Amuc_1769, Non-specific serine/threonine protein kinase in Akkermansia muciniphila

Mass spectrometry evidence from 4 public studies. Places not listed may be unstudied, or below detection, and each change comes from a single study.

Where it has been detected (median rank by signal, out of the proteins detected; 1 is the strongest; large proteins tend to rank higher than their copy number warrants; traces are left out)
• cultured cells [no. 200 of 1100 (2 studies, 84 to 310)]
• feces (Mus musculus with Bacteroides caecimuris with Akkermansia muciniphila) [no. 2700 of 3900 (1 study)]

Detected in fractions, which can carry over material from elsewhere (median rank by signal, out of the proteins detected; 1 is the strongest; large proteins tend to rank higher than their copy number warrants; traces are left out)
• cultured cells, extracellular vesicles [no. 200 of 1200 (1 study)]

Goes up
• added Akkermansia muciniphila vs Bacteroides caecimuris alone, in control mice — feces of gnotobiotic mice colonized with Bacteroides caecimuris — quantified only in wild type, +Akkermansia (n=6)
• added Akkermansia muciniphila vs Bacteroides caecimuris alone, in Hsp60-deleted mice — feces of gnotobiotic mice colonized with Bacteroides caecimuris — quantified only in Hsp60 deletion, +Akkermansia (n=6)

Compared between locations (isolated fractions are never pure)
• extracellular vesicles vs EV-free supernatant — secreted fractions of Akkermansia muciniphila culture medium — 6.5× higher (n=3)